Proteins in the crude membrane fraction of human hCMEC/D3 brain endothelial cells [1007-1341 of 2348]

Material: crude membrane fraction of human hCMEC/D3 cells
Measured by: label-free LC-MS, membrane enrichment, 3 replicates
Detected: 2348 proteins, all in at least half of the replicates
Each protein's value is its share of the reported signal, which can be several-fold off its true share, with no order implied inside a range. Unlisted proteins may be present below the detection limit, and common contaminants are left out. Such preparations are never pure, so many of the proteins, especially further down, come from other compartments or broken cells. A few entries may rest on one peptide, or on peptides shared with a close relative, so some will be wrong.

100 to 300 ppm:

| gene | accession | protein | annotated in |
| --- | --- | --- | --- |
| ARCN1 | P48444 | Coatomer subunit delta | cytoplasm and Golgi |
| BPNT2 | Q9NX62 | Golgi-resident adenosine 3',5'-bisphosphate 3'-phosphatase | Golgi |
| CHMP4B | Q9H444 | Charged multivesicular body protein 4b | cytoplasm and cytosol |
| CYBRD1 | Q53TN4 | Plasma membrane ascorbate-dependent reductase CYBRD1 | cell membrane and apical cell membrane |
| EIF2S2 | P20042 | Eukaryotic translation initiation factor 2 subunit 2 | cytoplasm and cytosol |
| FXR1 | P51114 | RNA-binding protein FXR1 | cytoplasm and cytoplasmic ribonucleoprotein granule |
| GIPC1 | O14908 | PDZ domain-containing protein GIPC1 | cytoplasm and membrane |
| KARS1 | Q15046 | Lysine--tRNA ligase | cytoplasm and cytosol |
| MFF | Q9GZY8 | Mitochondrial fission factor | mitochondrion and peroxisome |
| MRPL4 | Q9BYD3 | Large ribosomal subunit protein uL4m | mitochondrion |
| PGAM5 | Q96HS1 | Serine/threonine-protein phosphatase PGAM5, mitochondrial | mitochondrion |
| PLBD2 | Q8NHP8 | Putative phospholipase B-like 2 | lysosome |
| PYCR2 | Q96C36 | Pyrroline-5-carboxylate reductase 2 | cytoplasm and mitochondrion |
| RHOA | P61586 | Transforming protein RhoA | cell membrane and cytoplasm |
| SEC24C | P53992 | Protein transport protein Sec24C | cytoplasmic vesicle and copii-coated vesicle membrane |
| SNAP29 | O95721 | Synaptosomal-associated protein 29 | cytoplasm and Golgi |
| SNRPD2 | P62316 | Small nuclear ribonucleoprotein Sm D2 | cytoplasm and cytosol |
| SRSF1 | Q07955 | Serine/arginine-rich splicing factor 1 | cytoplasm and nucleus |
| TSN | Q15631 | Translin | cytoplasm and nucleus |
| VPS45 | Q9NRW7 | Vacuolar protein sorting-associated protein 45 | Golgi and endosome membrane |
| ZYX | Q15942 | Zyxin | cytoplasm and cytoskeleton |

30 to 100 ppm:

| gene | accession | name | annotated in |
| --- | --- | --- | --- |
| A0A096LPI6 | A0A096LPI6 | Uncharacterized protein |  |
| ABCF1 | Q8NE71 | ATP-binding cassette sub-family F member 1 | cytoplasm and nucleus |
| ACO1 | P21399 | Cytoplasmic aconitate hydratase | cytoplasm and cytosol |
| ACSF2 | Q96CM8 | Medium-chain acyl-CoA ligase ACSF2, mitochondrial | mitochondrion |
| ACSL1 | P33121 | Long-chain-fatty-acid--CoA ligase 1 | mitochondrion and peroxisome |
| AGTRAP | Q6RW13 | Type-1 angiotensin II receptor-associated protein | endoplasmic reticulum and Golgi |
| ALDH3A2 | P51648 | Aldehyde dehydrogenase family 3 member A2 | microsome membrane and endoplasmic reticulum |
| ALDH7A1 | P49419 | Alpha-aminoadipic semialdehyde dehydrogenase | cytoplasm and cytosol |
| ALG1 | Q9BT22 | Chitobiosyldiphosphodolichol beta-mannosyltransferase | endoplasmic reticulum |
| AP3D1 | O14617 | AP-3 complex subunit delta-1 | cytoplasm and Golgi |
| APOOL | Q6UXV4 | MICOS complex subunit MIC27 | mitochondrion |
| ARMC1 | Q9NVT9 | Armadillo repeat-containing protein 1 | cytoplasm and mitochondrion |
| ARMCX3 | Q9UH62 | Armadillo repeat-containing X-linked protein 3 | mitochondrion and cytoplasm |
| ATAD1 | Q8NBU5 | Outer mitochondrial transmembrane helix translocase | mitochondrion and peroxisome |
| ATP13A1 | Q9HD20 | Endoplasmic reticulum transmembrane helix translocase | endoplasmic reticulum |
| ATP2B4 | P23634 | Plasma membrane calcium-transporting ATPase 4 | cell membrane and cell projection |
| ATP2C1 | P98194 | Calcium-transporting ATPase type 2C member 1 | Golgi |
| ATP6V1D | Q9Y5K8 | V-type proton ATPase subunit D | membrane and cytoplasmic vesicle |
| ATPAF2 | Q8N5M1 | ATP synthase mitochondrial F1 complex assembly factor 2 | mitochondrion |
| B4GALT1 | P15291 | Beta-1,4-galactosyltransferase 1 | Golgi and cell membrane |
| BAIAP2 | Q9UQB8 | BAR/IMD domain-containing adapter protein 2 | cytoplasm and membrane |
| BCAT2 | O15382 | Branched-chain-amino-acid aminotransferase, mitochondrial | mitochondrion |
| BST2 | Q10589 | Bone marrow stromal antigen 2 | Golgi and cell membrane |
| C3 | P01024 | Complement C3 | secreted and cell surface |
| CAPN1 | P07384 | Calpain-1 catalytic subunit | cytoplasm and cell membrane |
| CAPN2 | P17655 | Calpain-2 catalytic subunit | cytoplasm and cell membrane |
| CAPNS1 | P04632 | Calpain small subunit 1 | cytoplasm and cell membrane |
| CAPRIN1 | Q14444 | Caprin-1 | cytoplasm and cytoplasmic ribonucleoprotein granule |
| CD274 | Q9NZQ7 | Programmed cell death 1 ligand 1 | cell membrane and early endosome membrane |
| CD46 | P15529 | Membrane cofactor protein | cytoplasmic vesicle and secretory vesicle |
| CD55 | P08174 | Complement decay-accelerating factor | cell membrane and secreted |
| CDC37 | Q16543 | Hsp90 co-chaperone Cdc37 | cytoplasm |
| CDH13 | P55290 | Cadherin-13 | cell membrane and cytoplasm |
| CDK1 | P06493 | Cyclin-dependent kinase 1 | nucleus and cytoplasm |
| CDS2 | O95674 | Phosphatidate cytidylyltransferase 2 | endoplasmic reticulum |
| CERS2 | Q96G23 | Ceramide synthase 2 | endoplasmic reticulum |
| CHCHD2 | Q9Y6H1 | Coiled-coil-helix-coiled-coil-helix domain-containing protein 2 | nucleus and mitochondrion |
| CIRBP | Q14011 | Cold-inducible RNA-binding protein | nucleus and nucleoplasm |
| CLCC1 | Q96S66 | Chloride channel CLIC-like protein 1 | endoplasmic reticulum |
| CLCN7 | P51798 | H(+)/Cl(-) exchange transporter 7 | lysosome |
| CLPB | Q9H078 | Mitochondrial disaggregase | mitochondrion |
| CLPP | Q16740 | ATP-dependent Clp protease proteolytic subunit, mitochondrial | mitochondrion |
| CLTB | P09497 | Clathrin light chain B | cytoplasmic vesicle membrane and membrane |
| CNN2 | Q99439 | Calponin-2 |  |
| COTL1 | Q14019 | Coactosin-like protein | cytoplasm and cytoskeleton |
| COX20 | Q5RI15 | Cytochrome c oxidase assembly protein COX20, mitochondrial | mitochondrion |
| CPNE1 | Q99829 | Copine-1 | nucleus and cytoplasm |
| CPT2 | P23786 | Carnitine O-palmitoyltransferase 2, mitochondrial | mitochondrion |
| CRIP2 | P52943 | Cysteine-rich protein 2 |  |
| CSTB | P04080 | Cystatin-B | cytoplasm and nucleus |
| CTSC | P53634 | Dipeptidyl peptidase 1 | lysosome |
| CTSS | P25774 | Cathepsin S | lysosome and secreted |
| CTSZ | Q9UBR2 | Cathepsin Z | lysosome |
| CYCS | P99999 | Cytochrome c | mitochondrion |
| CYP20A1 | Q6UW02 | Cytochrome P450 20A1 | membrane |
| CYSTM1 | Q9H1C7 | Cysteine-rich and transmembrane domain-containing protein 1 | membrane |
| DAG1 | Q14118 | Dystroglycan 1 | secreted and extracellular space |
| DAZAP1 | Q96EP5 | DAZ-associated protein 1 | cytoplasm and nucleus |
| DDAH2 | O95865 | Putative hydrolase DDAH2 | cytoplasm and mitochondrion |
| DDX21 | Q9NR30 | Nucleolar RNA helicase 2 | nucleus and nucleolus |
| DDX5 | P17844 | Probable ATP-dependent RNA helicase DDX5 | nucleus and nucleolus |
| DERL1 | Q9BUN8 | Derlin-1 | endoplasmic reticulum |
| DHCR24 | Q15392 | Delta(24)-sterol reductase | endoplasmic reticulum and Golgi |
| DHRS1 | Q96LJ7 | Dehydrogenase/reductase SDR family member 1 | endoplasmic reticulum |
| DHRS7B | Q6IAN0 | Dehydrogenase/reductase SDR family member 7B | endoplasmic reticulum |
| DLG1 | Q12959 | Disks large homolog 1 | cell membrane and basolateral cell membrane |
| DNM2 | P50570 | Dynamin-2 | cytoplasm and cytoskeleton |
| DPM3 | Q9P2X0 | Dolichol-phosphate mannosyltransferase subunit 3 | endoplasmic reticulum |
| ECH1 | Q13011 | Delta(3,5)-Delta(2,4)-dienoyl-CoA isomerase, mitochondrial | mitochondrion and peroxisome |
| EFR3A | Q14156 | Protein EFR3 homolog A | cell membrane and cytoplasm |
| EIF1AX | P47813 | Eukaryotic translation initiation factor 1A, X-chromosomal | cytoplasm |
| EIF2AK2 | P19525 | Interferon-induced, double-stranded RNA-activated protein kinase | cytoplasm and nucleus |
| EIF2S1 | P05198 | Eukaryotic translation initiation factor 2 subunit 1 | cytoplasm and stress granule |
| EIF3C | Q99613 | Eukaryotic translation initiation factor 3 subunit C | cytoplasm |
| EIF3L | Q9Y262 | Eukaryotic translation initiation factor 3 subunit L | cytoplasm |
| EIF4G1 | Q04637 | Eukaryotic translation initiation factor 4 gamma 1 | cytoplasm and nucleus |
| EMC3 | Q9P0I2 | ER membrane protein complex subunit 3 | endoplasmic reticulum |
| EMC6 | Q9BV81 | ER membrane protein complex subunit 6 | endoplasmic reticulum |
| EMC7 | Q9NPA0 | Endoplasmic reticulum membrane protein complex subunit 7 | endoplasmic reticulum |
| EMD | P50402 | Emerin | nucleus |
| ERBIN | Q96RT1 | Erbin | cell junction and hemidesmosome |
| ETHE1 | O95571 | Persulfide dioxygenase ETHE1, mitochondrial | cytoplasm and nucleus |
| FAHD1 | Q6P587 | Oxaloacetate tautomerase FAHD1, mitochondrial | mitochondrion and cytoplasm |
| FAM162A | Q96A26 | Protein FAM162A | mitochondrion |
| FARSA | Q9Y285 | Phenylalanine--tRNA ligase alpha subunit | cytoplasm |
| FERMT3 | Q86UX7 | Fermitin family homolog 3 | cell projection and podosome |
| FHL2 | Q14192 | Four and a half LIM domains protein 2 | cytoplasm and nucleus |
| FKBP11 | Q9NYL4 | Peptidyl-prolyl cis-trans isomerase FKBP11 | membrane |
| FKBP1A | P62942 | Peptidyl-prolyl cis-trans isomerase FKBP1A | cytoplasm and cytosol |
| FKBP8 | Q14318 | Peptidyl-prolyl cis-trans isomerase FKBP8 | mitochondrion |
| FKBP9 | O95302 | Peptidyl-prolyl cis-trans isomerase FKBP9 | endoplasmic reticulum |
| FTH1 | P02794 | Ferritin heavy chain | cytoplasm and lysosome |
| FUBP1 | Q96AE4 | Far upstream element-binding protein 1 | nucleus |
| FUNDC2 | Q9BWH2 | FUN14 domain-containing protein 2 | mitochondrion and nucleus |
| FUS | P35637 | RNA-binding protein FUS | nucleus |
| GCN1 | Q92616 | Stalled ribosome sensor GCN1 | cytoplasm |
| GGT5 | P36269 | Glutathione hydrolase 5 proenzyme | membrane |
| GMPS | P49915 | GMP synthase [glutamine-hydrolyzing] | cytoplasm and cytosol |
| GOLGA7 | Q7Z5G4 | Golgin subfamily A member 7 | Golgi |
| GORASP2 | Q9H8Y8 | Golgi reassembly-stacking protein 2 | Golgi and endoplasmic reticulum |
| GPAA1 | O43292 | GPI-anchor transamidase component GPAA1 | endoplasmic reticulum |
| GPI | P06744 | Glucose-6-phosphate isomerase | cytoplasm and secreted |
| GPR89B | P0CG08 | Golgi pH regulator B | Golgi |
| GPX4 | P36969 | Phospholipid hydroperoxide glutathione peroxidase GPX4 | mitochondrion and cytoplasm |
| GRHPR | Q9UBQ7 | Glyoxylate reductase/hydroxypyruvate reductase |  |
| H2BC14 | Q99879 | Histone H2B type 1-M | nucleus and chromosome |
| H3-3A | P84243 | Histone H3.3 | nucleus and chromosome |
| HACL1 | Q9UJ83 | 2-hydroxyacyl-CoA lyase 1 | peroxisome |
| HDLBP | Q00341 | Vigilin | cytoplasm and nucleus |
| HIGD1A | Q9Y241 | HIG1 domain family member 1A, mitochondrial | mitochondrion |
| HINT2 | Q9BX68 | Adenosine 5'-monophosphoramidase HINT2 | mitochondrion |
| HMOX1 | P09601 | Heme oxygenase 1 | endoplasmic reticulum |
| HNRNPAB | Q99729 | Heterogeneous nuclear ribonucleoprotein A/B | nucleus and cytoplasm |
| HNRNPF | P52597 | Heterogeneous nuclear ribonucleoprotein F | nucleus and nucleoplasm |
| HNRNPL | P14866 | Heterogeneous nuclear ribonucleoprotein L | nucleus and nucleoplasm |
| HSD17B11 | Q8NBQ5 | Estradiol 17-beta-dehydrogenase 11 | endoplasmic reticulum and lipid droplet |
| HSPG2 | P98160 | Basement membrane-specific heparan sulfate proteoglycan core protein | secreted and extracellular space |
| HSPH1 | Q92598 | Heat shock protein 105 kDa | cytoplasm |
| HTRA2 | O43464 | Serine protease HTRA2, mitochondrial | mitochondrion and endoplasmic reticulum |
| ICAM2 | P13598 | Intercellular adhesion molecule 2 | membrane and cell projection |
| IER3IP1 | Q9Y5U9 | Immediate early response 3-interacting protein 1 | endoplasmic reticulum |
| ISG15 | P05161 | Ubiquitin-like protein ISG15 | cytoplasm and secreted |
| ITM2B | Q9Y287 | Integral membrane protein 2B | Golgi and cell membrane |
| IVD | P26440 | Isovaleryl-CoA dehydrogenase, mitochondrial | mitochondrion |
| JAGN1 | Q8N5M9 | Protein jagunal homolog 1 | endoplasmic reticulum |
| KHDRBS1 | Q07666 | KH domain-containing, RNA-binding, signal transduction-associated protein 1 | nucleus and cytoplasm |
| KIAA0319L | Q8IZA0 | Dyslexia-associated protein KIAA0319-like protein | cytoplasmic granule membrane and Golgi |
| KPNA2 | P52292 | Importin subunit alpha-1 | cytoplasm and nucleus |
| LAMA4 | Q16363 | Laminin subunit alpha-4 | secreted and extracellular space |
| LDLR | P01130 | Low-density lipoprotein receptor | cell membrane and membrane |
| LGALS3BP | Q08380 | Galectin-3-binding protein | secreted and extracellular space |
| LGALS8 | O00214 | Galectin-8 | cytoplasmic vesicle and cytoplasm |
| LIN7C | Q9NUP9 | Protein lin-7 homolog C | cell membrane and basolateral cell membrane |
| LRRC8C | Q8TDW0 | Volume-regulated anion channel subunit LRRC8C | cell membrane and endoplasmic reticulum |
| LSS | P48449 | Lanosterol synthase | endoplasmic reticulum |
| LYN | P07948 | Tyrosine-protein kinase Lyn | cell membrane and nucleus |
| MAIP1 | Q8WWC4 | m-AAA protease-interacting protein 1, mitochondrial | mitochondrion |
| MAPRE1 | Q15691 | Microtubule-associated protein RP/EB family member 1 | cytoplasm and cytoskeleton |
| MATR3 | P43243 | Matrin-3 | nucleus |
| MCCC1 | Q96RQ3 | Methylcrotonoyl-CoA carboxylase subunit alpha, mitochondrial | mitochondrion |
| MCU | Q8NE86 | Calcium uniporter protein, mitochondrial | mitochondrion |
| MESD | Q14696 | LRP chaperone MESD | endoplasmic reticulum |
| MFSD12 | Q6NUT3 | Major facilitator superfamily domain-containing protein 12 | melanosome membrane and lysosome |
| MIA3 | Q5JRA6 | Transport and Golgi organization protein 1 homolog | endoplasmic reticulum |
| MICOS13 | Q5XKP0 | MICOS complex subunit MIC13 | mitochondrion |
| MINOS1-NBL1 | R4GNA1 | MICOS complex subunit MIC10 |  |
| MIX23 | Q4VC31 | Protein MIX23 |  |
| MMUT | P22033 | Methylmalonyl-CoA mutase, mitochondrial | mitochondrion and cytoplasm |
| MPST | P25325 | 3-mercaptopyruvate sulfurtransferase | cytoplasm and mitochondrion |
| MPZL1 | O95297 | Myelin protein zero-like protein 1 | membrane |
| MRPL23 | Q16540 | Large ribosomal subunit protein uL23m | mitochondrion |
| MRPL41 | Q8IXM3 | Large ribosomal subunit protein mL41 | mitochondrion |
| MRPL44 | Q9H9J2 | Large ribosomal subunit protein mL44 | mitochondrion |
| MRPL46 | Q9H2W6 | Large ribosomal subunit protein mL46 | mitochondrion |
| MRPL49 | Q13405 | Large ribosomal subunit protein mL49 | mitochondrion |
| MRPS22 | P82650 | Small ribosomal subunit protein mS22 | mitochondrion |
| MRPS23 | Q9Y3D9 | Small ribosomal subunit protein mS23 | mitochondrion |
| MRPS27 | Q92552 | Small ribosomal subunit protein mS27 | cytoplasm and mitochondrion |
| MRPS28 | Q9Y2Q9 | Small ribosomal subunit protein bS1m | mitochondrion |
| MRPS31 | Q92665 | Small ribosomal subunit protein mS31 | mitochondrion |
| MRPS34 | P82930 | Small ribosomal subunit protein mS34 | mitochondrion |
| MRPS9 | P82933 | Small ribosomal subunit protein uS9m | mitochondrion |
| MTX1 | Q13505 | Metaxin-1 | membrane and mitochondrion |
| MTX2 | O75431 | Metaxin-2 | mitochondrion |
| MXRA7 | P84157 | Matrix-remodeling-associated protein 7 | membrane |
| MYBBP1A | Q9BQG0 | Myb-binding protein 1A | cytoplasm and nucleus |
| MYLK | Q15746 | Myosin light chain kinase, smooth muscle | cytoplasm and cell projection |
| MYO1D | O94832 | Unconventional myosin-Id | cytoplasm and perikaryon |
| NACA | E9PAV3 | Nascent polypeptide-associated complex subunit alpha, muscle-specific form | cytoplasm and nucleus |
| NAMPT | P43490 | Nicotinamide phosphoribosyltransferase | nucleus and cytoplasm |
| NAPG | Q99747 | Gamma-soluble NSF attachment protein | membrane and Golgi |
| NBAS | A2RRP1 | NBAS subunit of NRZ tethering complex | cytoplasm and endoplasmic reticulum |
| NDUFA2 | O43678 | NADH dehydrogenase [ubiquinone] 1 alpha subcomplex subunit 2 | mitochondrion |
| NDUFAF2 | Q8N183 | NADH dehydrogenase [ubiquinone] 1 alpha subcomplex assembly factor 2 | mitochondrion |
| NDUFB11 | Q9NX14 | NADH dehydrogenase [ubiquinone] 1 beta subcomplex subunit 11, mitochondrial | mitochondrion |
| NDUFB4 | O95168 | NADH dehydrogenase [ubiquinone] 1 beta subcomplex subunit 4 | mitochondrion |
| NDUFS5 | O43920 | NADH dehydrogenase [ubiquinone] iron-sulfur protein 5 | mitochondrion |
| NDUFS6 | O75380 | NADH dehydrogenase [ubiquinone] iron-sulfur protein 6, mitochondrial | mitochondrion |
| NDUFS8 | O00217 | NADH dehydrogenase [ubiquinone] iron-sulfur protein 8, mitochondrial | mitochondrion |
| NEXN | Q0ZGT2 | Nexilin | cytoplasm and cytoskeleton |
| NIBAN2 | Q96TA1 | Protein Niban 2 | cytoplasm and cytosol |
| NONO | Q15233 | Non-POU domain-containing octamer-binding protein | nucleus and nucleolus |
| NOS3 | P29474 | Nitric oxide synthase 3 | cell membrane and membrane |
| NUDC | Q9Y266 | Nuclear migration protein nudC | cytoplasm and cytoskeleton |
| NUMB | P49757 | Protein numb homolog | cell membrane and endosome membrane |
| OAS2 | P29728 | 2'-5'-oligoadenylate synthase 2 | cytoplasm and perinuclear region |
| PACSIN2 | Q9UNF0 | Protein kinase C and casein kinase substrate in neurons protein 2 | cytoplasm and cytoskeleton |
| PAICS | P22234 | Bifunctional phosphoribosylaminoimidazole carboxylase/phosphoribosylaminoimidazole succinocarboxamide synthetase |  |
| PALS2 | Q9NZW5 | Protein PALS2 | membrane |
| PARP1 | P09874 | Poly [ADP-ribose] polymerase 1 | chromosome and nucleus |
| PARP9 | Q8IXQ6 | Protein mono-ADP-ribosyltransferase PARP9 | cytoplasm and cytosol |
| PDLIM4 | P50479 | PDZ and LIM domain protein 4 | cytoplasm and cytoskeleton |
| PEX11B | O96011 | Peroxisomal membrane protein 11B | peroxisome |
| PEX14 | O75381 | Peroxisomal membrane protein PEX14 | peroxisome |
| PI4KA | P42356 | Phosphatidylinositol 4-kinase alpha | cytoplasm and cell membrane |
| PIGU | Q9H490 | GPI-anchor transamidase component PIGU | endoplasmic reticulum |
| PLD1 | Q13393 | Phospholipase D1 | cytoplasm and perinuclear region |
| PLSCR1 | O15162 | Phospholipid scramblase 1 | cell membrane and nucleus |
| PLSCR4 | Q9NRQ2 | Phospholipid scramblase 4 | cell membrane and nucleus |
| PNP | P00491 | Purine nucleoside phosphorylase | cytoplasm |
| POLDIP2 | Q9Y2S7 | Polymerase delta-interacting protein 2 | mitochondrion and nucleus |
| PPFIBP1 | Q86W92 | Liprin-beta-1 | cytoplasm and cell cortex |
| PPIF | P30405 | Peptidyl-prolyl cis-trans isomerase F, mitochondrial | mitochondrion |
| PPP1CB | P62140 | Serine/threonine-protein phosphatase PP1-beta catalytic subunit | cytoplasm and nucleus |
| PPP1CC | P36873 | Serine/threonine-protein phosphatase PP1-gamma catalytic subunit | cytoplasm and nucleus |
| PPP1R18 | Q6NYC8 | Phostensin | cytoplasm and cytoskeleton |
| PPP2CA | P67775 | Serine/threonine-protein phosphatase 2A catalytic subunit alpha isoform | cytoplasm and nucleus |
| PREB | Q9HCU5 | Guanine nucleotide-exchange factor SEC12 | endoplasmic reticulum and nucleus |
| PRNP | P04156 | Major prion protein | cell membrane and Golgi |
| PRPS1 | P60891 | Ribose-phosphate pyrophosphokinase 1 |  |
| PRRC1 | Q96M27 | Protein PRRC1 | Golgi and cytoplasm |
| PRXL2A | Q9BRX8 | Peroxiredoxin-like 2A | cytoplasm and secreted |
| PSMA1 | P25786 | Proteasome subunit alpha type-1 | cytoplasm and nucleus |
| PSMB1 | P20618 | Proteasome subunit beta type-1 | cytoplasm and nucleus |
| PSMB3 | P49720 | Proteasome subunit beta type-3 | cytoplasm and nucleus |
| PSMB5 | P28074 | Proteasome subunit beta type-5 | cytoplasm and nucleus |
| PSMB6 | P28072 | Proteasome subunit beta type-6 | cytoplasm and nucleus |
| PSMC1 | P62191 | 26S proteasome regulatory subunit 4 | cytoplasm and nucleus |
| PSMC2 | P35998 | 26S proteasome regulatory subunit 7 | cytoplasm |
| PSMC3 | P17980 | 26S proteasome regulatory subunit 6A | cytoplasm and nucleus |
| PSMD1 | Q99460 | 26S proteasome non-ATPase regulatory subunit 1 |  |
| PSMD12 | O00232 | 26S proteasome non-ATPase regulatory subunit 12 |  |
| PSMD13 | Q9UNM6 | 26S proteasome non-ATPase regulatory subunit 13 |  |
| PSMD3 | O43242 | 26S proteasome non-ATPase regulatory subunit 3 |  |
| PSMD6 | Q15008 | 26S proteasome non-ATPase regulatory subunit 6 |  |
| PSPC1 | Q8WXF1 | Paraspeckle component 1 | nucleus and nucleolus |
| PTDSS1 | P48651 | Phosphatidylserine synthase 1 | endoplasmic reticulum |
| PTP4A2 | Q12974 | Protein tyrosine phosphatase type IVA 2 | cell membrane and early endosome |
| PTPRB | P23467 | Receptor-type tyrosine-protein phosphatase beta | membrane |
| PXDN | Q92626 | Peroxidasin homolog | secreted and extracellular space |
| PYGB | P11216 | Glycogen phosphorylase, brain form |  |
| QSOX2 | Q6ZRP7 | Sulfhydryl oxidase 2 | membrane and secreted |
| RAB1A | P62820 | Ras-related protein Rab-1A | Golgi and endoplasmic reticulum |
| RAB29 | O14966 | Ras-related protein Rab-7L1 | cell membrane and cytoplasm |
| RAB9A | P51151 | Ras-related protein Rab-9A | cell membrane and endoplasmic reticulum |
| RAC2 | P15153 | Ras-related C3 botulinum toxin substrate 2 | cytoplasm |
| RALB | P11234 | Ras-related protein Ral-B | cell membrane and midbody |
| RBM3 | P98179 | RNA-binding protein 3 | nucleus and cytoplasm |
| RETREG3 | Q86VR2 | Reticulophagy regulator 3 | endoplasmic reticulum |
| RFT1 | Q96AA3 | Man(5)GlcNAc(2)-PP-dolichol translocation protein RFT1 | endoplasmic reticulum |
| RMND1 | Q9NWS8 | Required for meiotic nuclear division protein 1 homolog | mitochondrion |
| RPL36A-HNRNPH2 | H7BZ11 | RPL36A-HNRNPH2 readthrough |  |
| RPL37A | P61513 | Large ribosomal subunit protein eL43 | cytoplasm |
| RPL39 | P62891 | Large ribosomal subunit protein eL39 | cytoplasm |
| RPS15A | P62244 | Small ribosomal subunit protein uS8 | cytoplasm and nucleus |
| RPS27L | Q71UM5 | Ribosomal protein eS27-like |  |
| RUVBL1 | Q9Y265 | RuvB-like 1 | nucleus and nucleoplasm |
| RUVBL2 | Q9Y230 | RuvB-like 2 | nucleus and nucleoplasm |
| SAMHD1 | Q9Y3Z3 | Deoxynucleoside triphosphate triphosphohydrolase SAMHD1 | nucleus and chromosome |
| SCAMP1 | O15126 | Secretory carrier-associated membrane protein 1 | Golgi and recycling endosome membrane |
| SCAMP2 | O15127 | Secretory carrier-associated membrane protein 2 | Golgi and recycling endosome membrane |
| SDC4 | P31431 | Syndecan-4 | membrane and secreted |
| SDF2L1 | Q9HCN8 | Stromal cell-derived factor 2-like protein 1 | endoplasmic reticulum |
| SDHC | Q99643 | Succinate dehydrogenase cytochrome b560 subunit, mitochondrial | mitochondrion |
| SEMA3C | Q99985 | Semaphorin-3C | secreted |
| SERPINE1 | P05121 | Plasminogen activator inhibitor 1 | secreted |
| SGSH | P51688 | N-sulphoglucosamine sulphohydrolase | lysosome |
| SKP1 | P63208 | S-phase kinase-associated protein 1 |  |
| SLC11A2 | P49281 | Natural resistance-associated macrophage protein 2 | early endosome membrane and apical cell membrane |
| SLC12A9 | Q9BXP2 | Solute carrier family 12 member 9 | cell membrane and lysosome |
| SLC17A5 | Q9NRA2 | Sialin | basolateral cell membrane and cytoplasmic vesicle |
| SLC1A4 | P43007 | Neutral amino acid transporter A | membrane and melanosome |
| SLC25A4 | P12235 | ADP/ATP translocase 1 | mitochondrion and membrane |
| SLC30A7 | Q8NEW0 | Zinc transporter 7 | Golgi and cytoplasmic vesicle |
| SLC33A1 | O00400 | Acetyl-coenzyme A transporter 1 | endoplasmic reticulum |
| SLC35F6 | Q8N357 | Solute carrier family 35 member F6 | mitochondrion and lysosome |
| SLC38A2 | Q96QD8 | Sodium-coupled neutral amino acid symporter 2 | cell membrane |
| SLC39A14 | Q15043 | Metal cation symporter ZIP14 | cell membrane and apical cell membrane |
| SLC7A5 | Q01650 | Large neutral amino acids transporter small subunit 1 | apical cell membrane and cell membrane |
| SLC9A1 | P19634 | Sodium/hydrogen exchanger 1 | cell membrane and basolateral cell membrane |
| SNRPD1 | P62314 | Small nuclear ribonucleoprotein Sm D1 | cytoplasm and cytosol |
| SNX2 | O60749 | Sorting nexin-2 | early endosome membrane and cell projection |
| SNX3 | O60493 | Sorting nexin-3 | early endosome and cytoplasmic vesicle |
| SPPL2A | Q8TCT8 | Signal peptide peptidase-like 2A | late endosome membrane and lysosome |
| SPRYD4 | Q8WW59 | SPRY domain-containing protein 4 |  |
| SPTLC2 | O15270 | Serine palmitoyltransferase 2 | endoplasmic reticulum |
| SRP14 | P37108 | Signal recognition particle 14 kDa protein | cytoplasm |
| SRP54 | P61011 | Signal recognition particle subunit SRP54 | nucleus and cytoplasm |
| STAT1 | P42224 | Signal transducer and activator of transcription 1-alpha/beta | cytoplasm and nucleus |
| STK24 | Q9Y6E0 | Serine/threonine-protein kinase 24 | cytoplasm and nucleus |
| STX16-NPEPL1 | H3BU86 | STX16-NPEPL1 readthrough (NMD candidate) |  |
| STX4 | Q12846 | Syntaxin-4 | cell membrane and cell projection |
| SUMO2 | P61956 | Small ubiquitin-related modifier 2 | nucleus and pml body |
| TARS1 | P26639 | Threonine--tRNA ligase 1, cytoplasmic | cytoplasm |
| TEX264 | Q9Y6I9 | Testis-expressed protein 264 | endoplasmic reticulum and cytoplasmic vesicle |
| THEM6 | Q8WUY1 | Protein THEM6 | secreted |
| TIMM8A | O60220 | Mitochondrial import inner membrane translocase subunit Tim8 A | mitochondrion |
| TJP1 | Q07157 | Tight junction protein 1 | cell membrane and cell junction |
| TMBIM1 | Q969X1 | Protein lifeguard 3 | membrane and lysosome |
| TMBIM6 | P55061 | Bax inhibitor 1 | endoplasmic reticulum |
| TMED1 | Q13445 | Transmembrane emp24 domain-containing protein 1 | cell membrane and endoplasmic reticulum |
| TMED2 | Q15363 | Transmembrane emp24 domain-containing protein 2 | cytoplasmic vesicle membrane and cytoplasmic vesicle |
| TMED4 | Q7Z7H5 | Transmembrane emp24 domain-containing protein 4 | endoplasmic reticulum |
| TMEM126A | Q9H061 | Transmembrane protein 126A | mitochondrion |
| TMEM245 | Q9H330 | Transmembrane protein 245 | membrane |
| TMEM87A | Q8NBN3 | Transmembrane protein 87A | cell membrane and Golgi |
| TMEM87B | Q96K49 | Transmembrane protein 87B | Golgi |
| TMOD3 | Q9NYL9 | Tropomodulin-3 | cytoplasm and cytoskeleton |
| TMT1A | Q9H8H3 | Thiol S-methyltransferase TMT1A | lipid droplet and endoplasmic reticulum |
| TNFRSF10B | O14763 | Tumor necrosis factor receptor superfamily member 10B | membrane |
| TNPO1 | Q92973 | Transportin-1 | cytoplasm and nucleus |
| TRIM25 | Q14258 | E3 ubiquitin/ISG15 ligase TRIM25 | cytoplasm and stress granule |
| TSG101 | Q99816 | Tumor susceptibility gene 101 protein | cytoplasm and early endosome membrane |
| TSPAN14 | Q8NG11 | Tetraspanin-14 | cell membrane |
| TUBA1A | Q71U36 | Tubulin alpha-1A chain | cytoplasm and cytoskeleton |
| TXNRD2 | Q9NNW7 | Thioredoxin reductase 2, mitochondrial | mitochondrion |
| UFSP2 | Q9NUQ7 | Ufm1-specific protease 2 | endoplasmic reticulum and cytoplasm |
| UQCR11 | O14957 | Cytochrome b-c1 complex subunit 10 | mitochondrion |
| USP14 | P54578 | Ubiquitin carboxyl-terminal hydrolase 14 | cytoplasm and cell membrane |
| VAMP3 | Q15836 | Vesicle-associated membrane protein 3 | early endosome membrane and recycling endosome membrane |
| VMA21 | Q3ZAQ7 | Vacuolar ATPase assembly integral membrane protein VMA21 | endoplasmic reticulum and cytoplasmic vesicle |
| XPO1 | O14980 | Exportin-1 | cytoplasm and nucleus |
| YIF1B | Q5BJH7 | Protein YIF1B | endoplasmic reticulum and Golgi |
| ZMPSTE24 | O75844 | CAAX prenyl protease 1 homolog | endoplasmic reticulum and nucleus |